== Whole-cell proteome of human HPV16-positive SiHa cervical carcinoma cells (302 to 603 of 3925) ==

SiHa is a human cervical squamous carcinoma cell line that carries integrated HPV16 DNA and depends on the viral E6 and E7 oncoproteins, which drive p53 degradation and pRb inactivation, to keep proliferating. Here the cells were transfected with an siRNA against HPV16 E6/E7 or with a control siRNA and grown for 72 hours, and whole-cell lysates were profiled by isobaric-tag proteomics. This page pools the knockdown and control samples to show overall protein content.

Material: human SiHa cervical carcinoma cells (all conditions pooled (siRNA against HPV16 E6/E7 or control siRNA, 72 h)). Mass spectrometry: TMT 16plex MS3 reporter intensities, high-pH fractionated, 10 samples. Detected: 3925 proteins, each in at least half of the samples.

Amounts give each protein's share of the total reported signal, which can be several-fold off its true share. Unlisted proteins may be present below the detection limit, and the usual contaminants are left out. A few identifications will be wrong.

CNN2 (Calponin-2): 620 ppm; TRIM28 (Transcription intermediary factor 1-beta): 620 ppm; TBCA (Tubulin-specific chaperone A): 610 ppm; RPS24 (Small ribosomal subunit protein eS24): 610 ppm; ASNS (Asparagine synthetase [glutamine-hydrolyzing]): 610 ppm; TCOF1 (Treacle protein): 610 ppm; NASP (Nuclear autoantigenic sperm protein): 610 ppm; SHMT2 (Serine hydroxymethyltransferase, mitochondrial): 610 ppm; PPP2R1A (Serine/threonine-protein phosphatase 2A 65 kDa regulatory subunit A alpha isoform): 600 ppm; RPS18 (Small ribosomal subunit protein uS13): 600 ppm; FKBP4 (Peptidyl-prolyl cis-trans isomerase FKBP4): 600 ppm; RTN4 (Reticulon-4): 600 ppm; EIF3B (Eukaryotic translation initiation factor 3 subunit B): 600 ppm; COPB1 (Coatomer subunit beta): 600 ppm; EIF2S1 (Eukaryotic translation initiation factor 2 subunit 1): 600 ppm; RPL32 (Large ribosomal subunit protein eL32): 600 ppm; HNRNPA3 (Heterogeneous nuclear ribonucleoprotein A3): 600 ppm; HMGB1/HMGB1P1 (High mobility group protein B1): 600 ppm; PARK7 (Parkinson disease protein 7): 600 ppm; RPL13 (Large ribosomal subunit protein eL13): 590 ppm; PHGDH (D-3-phosphoglycerate dehydrogenase): 590 ppm; SNRNP200 (U5 small nuclear ribonucleoprotein 200 kDa helicase): 580 ppm; CLIC1 (Chloride intracellular channel protein 1): 580 ppm; WARS1 (Tryptophan--tRNA ligase, cytoplasmic): 580 ppm; HM13 (Signal peptide peptidase): 580 ppm; ARPC2 (Actin-related protein 2/3 complex subunit 2): 580 ppm; NARS1 (Asparagine--tRNA ligase, cytoplasmic): 580 ppm; NPEPPS (Puromycin-sensitive aminopeptidase): 580 ppm; SRSF2 (Serine/arginine-rich splicing factor 2): 570 ppm; RPS14 (Small ribosomal subunit protein uS11): 570 ppm.
PRKCSH (Glucosidase 2 subunit beta): 570 ppm; RPL21 (Large ribosomal subunit protein eL21): 570 ppm; GTF2I (General transcription factor II-I): 570 ppm; SF3A1 (Splicing factor 3A subunit 1): 570 ppm; PSMA5 (Proteasome subunit alpha type-5): 570 ppm; RTRAF (RNA transcription, translation and transport factor protein): 560 ppm; CTPS1 (CTP synthase 1): 560 ppm; CDC37 (Hsp90 co-chaperone Cdc37): 560 ppm; SRSF1 (Serine/arginine-rich splicing factor 1): 560 ppm; NOP2 (28S rRNA (cytosine(4447)-C(5))-methyltransferase): 560 ppm; LRRC59 (Leucine-rich repeat-containing protein 59): 560 ppm; LMNB1 (Lamin-B1): 560 ppm; EIF3J (Eukaryotic translation initiation factor 3 subunit J): 560 ppm; PSMD1 (26S proteasome non-ATPase regulatory subunit 1): 550 ppm; FH (Fumarate hydratase, mitochondrial): 550 ppm; DHX15 (ATP-dependent RNA helicase DHX15): 550 ppm; MCM6 (DNA replication licensing factor MCM6): 550 ppm; MAPK1 (Mitogen-activated protein kinase 1): 550 ppm; NIBAN2 (Protein Niban 2): 550 ppm; DYNLL1 (Dynein light chain 1, cytoplasmic): 550 ppm; PA2G4 (Proliferation-associated protein 2G4): 540 ppm; IMMT (MICOS complex subunit MIC60): 540 ppm; COX4I1 (Cytochrome c oxidase subunit 4 isoform 1, mitochondrial): 540 ppm; NSUN2 (RNA cytosine C(5)-methyltransferase NSUN2): 540 ppm; PSMA4 (Proteasome subunit alpha type-4): 540 ppm; AK2 (Adenylate kinase 2, mitochondrial): 540 ppm; PCBP2 (Poly(rC)-binding protein 2): 540 ppm; CTNNA1 (Catenin alpha-1): 530 ppm; YWHAG (14-3-3 protein gamma): 530 ppm; PSMC1 (26S proteasome regulatory subunit 4): 530 ppm.
NUMA1 (Nuclear mitotic apparatus protein 1): 530 ppm; PRDX3 (Thioredoxin-dependent peroxide reductase, mitochondrial): 530 ppm; PSMD3 (26S proteasome non-ATPase regulatory subunit 3): 520 ppm; COPG1 (Coatomer subunit gamma-1): 520 ppm; TXNRD1 (Thioredoxin reductase 1, cytoplasmic): 520 ppm; IFI16 (Gamma-interferon-inducible protein 16): 520 ppm; HDGF (Hepatoma-derived growth factor): 520 ppm; DDX19A (ATP-dependent RNA helicase DDX19A): 520 ppm; YARS1 (Tyrosine--tRNA ligase, cytoplasmic): 520 ppm; SEC61A1/SEC61A2 (Protein transport protein Sec61 subunit alpha isoform 1): 520 ppm; ACO2 (Aconitate hydratase, mitochondrial): 510 ppm; RTCB (RNA-splicing ligase RtcB homolog): 510 ppm; CKAP5 (Cytoskeleton-associated protein 5): 510 ppm; RNPEP (Aminopeptidase B): 510 ppm; ERH (Enhancer of rudimentary homolog): 510 ppm; NNMT (Nicotinamide N-methyltransferase): 510 ppm; EIF4B (Eukaryotic translation initiation factor 4B): 500 ppm; PFKP (ATP-dependent 6-phosphofructokinase, platelet type): 500 ppm; PDHB (Pyruvate dehydrogenase E1 component subunit beta, mitochondrial): 500 ppm; TXN (Thioredoxin): 500 ppm; GSS (Glutathione synthetase): 490 ppm; LGALS3 (Galectin-3): 490 ppm; KTN1 (Kinectin): 490 ppm; EPHA2 (Ephrin type-A receptor 2): 490 ppm; UBE2L3 (Ubiquitin-conjugating enzyme E2 L3): 490 ppm; EPHX1 (Epoxide hydrolase 1): 490 ppm; DLD (Dihydrolipoyl dehydrogenase, mitochondrial): 480 ppm; PSMC3 (26S proteasome regulatory subunit 6A): 480 ppm; OXCT1 (Succinyl-CoA:3-ketoacid coenzyme A transferase 1, mitochondrial): 480 ppm; RAB7A (Ras-related protein Rab-7a): 480 ppm.
PPL (Periplakin): 480 ppm; LTA4H (Leukotriene A-4 hydrolase): 480 ppm; LAP3 (Cytosol aminopeptidase): 470 ppm; TUBA4A (Tubulin alpha-4A chain): 470 ppm; KPNB1 (Importin subunit beta-1): 470 ppm; IARS1 (Isoleucine--tRNA ligase, cytoplasmic): 470 ppm; GSTO1 (Glutathione S-transferase omega-1): 470 ppm; SUPT16H (FACT complex subunit SPT16): 470 ppm; ATIC (Bifunctional purine biosynthesis protein ATIC): 470 ppm; GSN (Gelsolin): 460 ppm; HNRNPH1 (Heterogeneous nuclear ribonucleoprotein H): 460 ppm; HARS1 (Histidine--tRNA ligase, cytoplasmic): 460 ppm; ACAT1 (Acetyl-CoA acetyltransferase, mitochondrial): 460 ppm; VDAC2 (Non-selective voltage-gated ion channel VDAC2): 450 ppm; SF3B2 (Splicing factor 3B subunit 2): 450 ppm; DDX17 (Probable ATP-dependent RNA helicase DDX17): 450 ppm; SBDS (Ribosome maturation protein SBDS): 450 ppm; UQCRC2 (Cytochrome b-c1 complex subunit 2, mitochondrial): 450 ppm; EFTUD2 (116 kDa U5 small nuclear ribonucleoprotein component): 450 ppm; HSD17B4 (Peroxisomal multifunctional enzyme type 2): 450 ppm; FBL (rRNA 2'-O-methyltransferase fibrillarin): 450 ppm; RPL18 (Large ribosomal subunit protein eL18): 440 ppm; NUP93 (Nuclear pore complex protein Nup93): 440 ppm; BZW1 (eIF5-mimic protein 2): 440 ppm; CLTB (Clathrin light chain B): 440 ppm; PSMB5 (Proteasome subunit beta type-5): 440 ppm; RPS19 (Small ribosomal subunit protein eS19): 440 ppm; RNH1 (Ribonuclease inhibitor): 440 ppm; PHB1 (Prohibitin 1): 440 ppm; CAST (Calpastatin): 440 ppm.
SEPTIN7 (Septin-7): 430 ppm; DIAPH1 (Protein diaphanous homolog 1): 430 ppm; PTMA (Prothymosin alpha): 430 ppm; CPS1 (Carbamoyl-phosphate synthase [ammonia], mitochondrial): 430 ppm; CORO1C (Coronin-1C): 430 ppm; PDIA6 (Protein disulfide-isomerase A6): 430 ppm; LASP1 (LIM and SH3 domain protein 1): 430 ppm; RANBP2 (E3 SUMO-protein ligase RanBP2): 430 ppm; EIF1AX/EIF1AY (Eukaryotic translation initiation factor 1A, X-chromosomal): 430 ppm; GNB2/GNB4 (Guanine nucleotide-binding protein G(I)/G(S)/G(T) subunit beta-2): 430 ppm; SARS1 (Serine--tRNA ligase, cytoplasmic): 430 ppm; SH3KBP1 (SH3 domain-containing kinase-binding protein 1): 420 ppm; EIF3I (Eukaryotic translation initiation factor 3 subunit I): 420 ppm; RANGAP1 (Ran GTPase-activating protein 1): 420 ppm; CAVIN1 (Caveolae-associated protein 1): 420 ppm; ALDH18A1 (Delta-1-pyrroline-5-carboxylate synthase): 420 ppm; NOLC1 (Nucleolar and coiled-body phosphoprotein 1): 420 ppm; UGP2 (UTP--glucose-1-phosphate uridylyltransferase): 420 ppm; SMARCA5 (SWI/SNF-related matrix-associated actin-dependent regulator of chromatin subfamily A member 5): 420 ppm; RARS1 (Arginine--tRNA ligase, cytoplasmic): 420 ppm; PSME2 (Proteasome activator complex subunit 2): 420 ppm; PLIN3 (Perilipin-3): 420 ppm; PRMT1 (Protein arginine N-methyltransferase 1): 420 ppm; PSMC6 (26S proteasome regulatory subunit 10B): 420 ppm; ANP32A (Acidic leucine-rich nuclear phosphoprotein 32 family member A): 410 ppm; MCM3 (DNA replication licensing factor MCM3): 400 ppm; PSMA3 (Proteasome subunit alpha type-3): 400 ppm; SRSF6 (Serine/arginine-rich splicing factor 6): 400 ppm; TRAP1 (Heat shock protein 75 kDa, mitochondrial): 400 ppm; RPL10 (Large ribosomal subunit protein uL16): 400 ppm.
RPL15 (Large ribosomal subunit protein eL15): 400 ppm; LMNB2 (Lamin-B2): 400 ppm; ERP44 (Endoplasmic reticulum resident protein 44): 400 ppm; MAT2A (S-adenosylmethionine synthase isoform type-2): 400 ppm; ETFB (Electron transfer flavoprotein subunit beta): 390 ppm; PPM1G (Protein phosphatase 1G): 390 ppm; PDLIM1 (PDZ and LIM domain protein 1): 390 ppm; SF3B1 (Splicing factor 3B subunit 1): 390 ppm; CAV1 (Caveolin-1): 390 ppm; RSL1D1 (Ribosomal L1 domain-containing protein 1): 390 ppm; PTBP1 (Polypyrimidine tract-binding protein 1): 390 ppm; PRDX5 (Peroxiredoxin-5, mitochondrial): 390 ppm; SLC25A24 (Mitochondrial adenyl nucleotide antiporter SLC25A24): 390 ppm; OLA1 (Obg-like ATPase 1): 390 ppm; CTNNB1 (Catenin beta-1): 390 ppm; ST13/ST13P5/ST13P4 (Hsc70-interacting protein): 390 ppm; SUCLA2 (Succinate--CoA ligase [ADP-forming] subunit beta, mitochondrial): 390 ppm; SUMO2 (Small ubiquitin-related modifier 2): 390 ppm; GDA (Guanine deaminase): 390 ppm; HUWE1 (E3 ubiquitin-protein ligase HUWE1): 380 ppm; VDAC1 (Non-selective voltage-gated ion channel VDAC1): 380 ppm; AP1B1 (AP-1 complex subunit beta-1): 380 ppm; ADH5 (Alcohol dehydrogenase class-3): 380 ppm; SERPINB5 (Serpin B5): 380 ppm; LRRC47 (Leucine-rich repeat-containing protein 47): 380 ppm; H1-2 (Histone H1.2): 380 ppm; GFM1 (Elongation factor G, mitochondrial): 380 ppm; PSMC5 (26S proteasome regulatory subunit 8): 380 ppm; GNG12 (Guanine nucleotide-binding protein G(I)/G(S)/G(O) subunit gamma-12): 370 ppm; LARS1 (Leucine--tRNA ligase, cytoplasmic): 370 ppm.
NOP56 (Nucleolar protein 56): 370 ppm; MARCKS (Myristoylated alanine-rich C-kinase substrate): 370 ppm; EIF2S2 (Eukaryotic translation initiation factor 2 subunit 2): 370 ppm; HNRNPAB (Heterogeneous nuclear ribonucleoprotein A/B): 370 ppm; ATAD3A (ATPase family AAA domain-containing protein 3A): 370 ppm; RPN2 (Dolichyl-diphosphooligosaccharide--protein glycosyltransferase subunit 2): 370 ppm; PPP1CA (Serine/threonine-protein phosphatase PP1-alpha catalytic subunit): 370 ppm; PNP (Purine nucleoside phosphorylase): 370 ppm; ACTR3 (Actin-related protein 3): 370 ppm; RBMX (RNA-binding motif protein, X chromosome): 370 ppm; MCM4 (DNA replication licensing factor MCM4): 370 ppm; PSAP (Prosaposin): 370 ppm; FUBP1 (Far upstream element-binding protein 1): 370 ppm; ARPC4 (Actin-related protein 2/3 complex subunit 4): 360 ppm; DDX39B (Spliceosome RNA helicase DDX39B): 360 ppm; RBBP7 (Histone-binding protein RBBP7): 360 ppm; STAU1 (Double-stranded RNA-binding protein Staufen homolog 1): 360 ppm; GLUD1/GLUD2 (Glutamate dehydrogenase 1, mitochondrial): 360 ppm; U2AF2 (Splicing factor U2AF 65 kDa subunit): 360 ppm; CYRIB (CYFIP-related Rac1 interactor B): 360 ppm; PDCD5 (Programmed cell death protein 5): 360 ppm; SKP1 (S-phase kinase-associated protein 1): 360 ppm; TPD52L2 (Tumor protein D54): 360 ppm; TPT1 (Translationally-controlled tumor protein): 360 ppm; RPS8 (Small ribosomal subunit protein eS8): 360 ppm; RPL36A/RPL36AL (Large ribosomal subunit protein eL42): 350 ppm; STMN1 (Stathmin): 350 ppm; DCTN2 (Dynactin subunit 2): 350 ppm; BCAP31 (B-cell receptor-associated protein 31): 350 ppm; HINT1 (Adenosine 5'-monophosphoramidase HINT1): 350 ppm.
SNRPD2 (Small nuclear ribonucleoprotein Sm D2): 350 ppm; EEA1 (Early endosome antigen 1): 350 ppm; CSNK2A2 (Casein kinase II subunit alpha'): 350 ppm; CAPZA1 (F-actin-capping protein subunit alpha-1): 350 ppm; SSRP1 (FACT complex subunit SSRP1): 350 ppm; SEPTIN2 (Septin-2): 350 ppm; PTGES3 (Prostaglandin E synthase 3): 350 ppm; BASP1 (Brain acid soluble protein 1): 350 ppm; SDHA (Succinate dehydrogenase [ubiquinone] flavoprotein subunit, mitochondrial): 350 ppm; RPL26/RPL26L1 (Large ribosomal subunit protein uL24): 350 ppm; SH3BGRL3 (SH3 domain-binding glutamic acid-rich-like protein 3): 340 ppm; FARSB (Phenylalanine--tRNA ligase beta subunit): 340 ppm; SLC16A3 (Monocarboxylate transporter 4): 340 ppm; YWHAQ (14-3-3 protein theta): 340 ppm; QARS1 (Glutamine--tRNA ligase): 340 ppm; AIFM1 (Apoptosis-inducing factor 1, mitochondrial): 340 ppm; AP2M1 (AP-2 complex subunit mu): 340 ppm; PTGES (Prostaglandin E synthase): 340 ppm; SERBP1 (SERPINE1 mRNA-binding protein 1): 340 ppm; PSMC2 (26S proteasome regulatory subunit 7): 340 ppm; ATP5PO (ATP synthase peripheral stalk subunit OSCP, mitochondrial): 340 ppm; TMED10 (Transmembrane emp24 domain-containing protein 10): 340 ppm; CDC42 (Cell division control protein 42 homolog): 340 ppm; VAPA (Vesicle-associated membrane protein-associated protein A): 340 ppm; CBX3 (Chromobox protein homolog 3): 340 ppm; FAM120A (Constitutive coactivator of PPAR-gamma-like protein 1): 340 ppm; UQCRFS1/UQCRFS1P1 (Cytochrome b-c1 complex subunit Rieske, mitochondrial): 330 ppm; RPS26/RPS26P11 (Small ribosomal subunit protein eS26): 330 ppm; PYGB (Glycogen phosphorylase, brain form): 330 ppm; ABCE1 (ATP-binding cassette sub-family E member 1): 330 ppm.
PSMC4 (26S proteasome regulatory subunit 6B): 330 ppm; ECI1 (Enoyl-CoA delta isomerase 1, mitochondrial): 330 ppm; MCM7 (DNA replication licensing factor MCM7): 330 ppm; TAF15 (TATA-binding protein-associated factor 2N): 330 ppm; EEF1A2 (Elongation factor 1-alpha 2): 330 ppm; TMOD3 (Tropomodulin-3): 330 ppm; DSG2 (Desmoglein-2): 330 ppm; COX5A (Cytochrome c oxidase subunit 5A, mitochondrial): 330 ppm; DNAJC8 (DnaJ homolog subfamily C member 8): 330 ppm; RUVBL2 (RuvB-like 2): 330 ppm; FEN1 (Flap endonuclease 1): 330 ppm; TSPO (Translocator protein): 330 ppm; CD44 (CD44 antigen): 320 ppm; CPNE1 (Copine-1): 320 ppm; SLC25A13 (Electrogenic aspartate/glutamate antiporter SLC25A13, mitochondrial): 320 ppm; YWHAH (14-3-3 protein eta): 320 ppm; PDAP1 (28 kDa heat- and acid-stable phosphoprotein): 320 ppm; SRRT (Serrate RNA effector molecule homolog): 320 ppm; AP2A1 (AP-2 complex subunit alpha-1): 320 ppm; EFHD2 (EF-hand domain-containing protein D2): 320 ppm; SCRN1 (Secernin-1): 320 ppm; MARS1 (Methionine--tRNA ligase, cytoplasmic): 320 ppm; UBR4 (E3 ubiquitin-protein ligase UBR4): 320 ppm; JUP (Junction plakoglobin): 320 ppm; THRAP3 (Thyroid hormone receptor-associated protein 3): 320 ppm; UBE2I (SUMO-conjugating enzyme UBC9): 320 ppm; PSMB1 (Proteasome subunit beta type-1): 320 ppm; NOMO1/NOMO2/NOMO3 (BOS complex subunit NOMO1): 310 ppm; ARHGDIA (Rho GDP-dissociation inhibitor 1): 310 ppm; SF3A3 (Splicing factor 3A subunit 3): 310 ppm.
DNM2 (Dynamin-2): 310 ppm; ACOT1/ACOT2 (Acyl-coenzyme A thioesterase 1): 310 ppm; HSD17B10 (3-hydroxyacyl-CoA dehydrogenase type-2): 310 ppm; AP3B1 (AP-3 complex subunit beta-1): 310 ppm; STAT1 (Signal transducer and activator of transcription 1-alpha/beta): 310 ppm; VAPB (Vesicle-associated membrane protein-associated protein B/C): 310 ppm; ACO1 (Cytoplasmic aconitate hydratase): 310 ppm; MYL12A/MYL12B/MYL9 (Myosin regulatory light chain 12A): 310 ppm; TPP2 (Tripeptidyl-peptidase 2): 310 ppm; UBA6 (Ubiquitin-like modifier-activating enzyme 6): 310 ppm; SMC3 (Structural maintenance of chromosomes protein 3): 310 ppm; UBA2 (SUMO-activating enzyme subunit 2): 310 ppm; VPS35 (Vacuolar protein sorting-associated protein 35): 310 ppm; PSMD13 (26S proteasome non-ATPase regulatory subunit 13): 310 ppm; ACSL4 (Long-chain-fatty-acid--CoA ligase 4): 310 ppm; CUL4B (Cullin-4B): 300 ppm; CALU (Calumenin): 300 ppm; ATP6V1A (V-type proton ATPase catalytic subunit A): 300 ppm; PAK2 (Serine/threonine-protein kinase PAK 2): 300 ppm; TOP2B (DNA topoisomerase 2-beta): 300 ppm; RAB11B/RAB11A (Ras-related protein Rab-11B): 300 ppm; HPCAL1/HPCA (Hippocalcin-like protein 1): 300 ppm; RPS27 (Small ribosomal subunit protein eS27): 300 ppm; ARCN1 (Coatomer subunit delta): 300 ppm; UAP1 (UDP-N-acetylhexosamine pyrophosphorylase): 300 ppm; GSTK1 (Glutathione S-transferase kappa 1): 300 ppm; PITPNB (Phosphatidylinositol transfer protein beta isoform): 300 ppm; LYPLA2 (Acyl-protein thioesterase 2): 300 ppm; SYNE2 (Nesprin-2): 300 ppm; SLC7A5 (Large neutral amino acids transporter small subunit 1): 300 ppm.
RPS12 (Small ribosomal subunit protein eS12): 300 ppm; CIAPIN1 (Anamorsin): 300 ppm.